## Insulin-like growth factor II (IGF2) in Canis lupus [E0W6Z5]

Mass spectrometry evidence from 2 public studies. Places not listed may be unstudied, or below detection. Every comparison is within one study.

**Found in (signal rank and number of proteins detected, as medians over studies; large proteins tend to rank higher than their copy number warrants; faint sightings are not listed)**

- cerebrospinal fluid [#65 of 1000 (1 study)]
- bone [#64 of 110 (1 study)]

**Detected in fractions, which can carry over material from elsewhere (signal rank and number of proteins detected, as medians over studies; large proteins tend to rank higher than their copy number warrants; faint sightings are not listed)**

- cerebrospinal fluid, SEC fraction 5 [#130 of 1200 (1 study)]
- cerebrospinal fluid, depleted of abundant proteins [#120 of 1100 (1 study)]
- cerebrospinal fluid, extracellular vesicles [#180 of 1300 (1 study)]
- cerebrospinal fluid, SEC fraction 4 [#190 of 1100 (1 study)]

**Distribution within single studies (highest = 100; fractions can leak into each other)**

- fractions of cerebrospinal fluid: whole 100, depleted of abundant proteins 45, SEC fraction 4 21, extracellular vesicles 19, down to SEC fraction 5 13

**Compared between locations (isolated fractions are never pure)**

- SEC fraction 3 (EV-enriched) vs intact CSF — pooled cerebrospinal fluid from dogs — 4.6-fold lower (n=3)